## APZ42_029716 – Annexin in Daphnia magna

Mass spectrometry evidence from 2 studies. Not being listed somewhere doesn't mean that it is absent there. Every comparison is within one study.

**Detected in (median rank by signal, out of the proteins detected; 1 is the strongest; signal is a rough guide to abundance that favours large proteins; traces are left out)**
gut	rank 750 of 5000 (1 study)
whole body	rank 1000 of 4400 (1 study)
whole organism	rank 820 of 2300 (1 study)